**Oryza sativa Os07g0168600 (Os07g0168600 protein) [Q69LE4]**

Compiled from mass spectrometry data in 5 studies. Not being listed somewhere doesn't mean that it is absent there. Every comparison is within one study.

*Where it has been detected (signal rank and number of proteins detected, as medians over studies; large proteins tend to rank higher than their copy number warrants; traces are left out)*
* seedling: rank 660 of 4200 (1 study)
* shoot: rank 670 of 4300 (1 study)
* shoot (Oryza sativa with Rhizoctonia solani): rank 670 of 4300 (1 study)
* leaf: rank 1100 of 8200 (2 studies, 990 to 1300)

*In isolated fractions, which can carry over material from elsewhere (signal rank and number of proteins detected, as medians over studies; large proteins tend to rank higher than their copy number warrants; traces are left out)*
* shoot, extracellular vesicles: rank 77 of 3900 (1 study)
* shoot, extracellular vesicles (Oryza sativa with Rhizoctonia solani): rank 71 of 3300 (1 study)
* leaf, plasma membrane: rank 190 of 2000 (1 study)
* etiolated seedling, plasma membrane: rank 230 of 1500 (1 study)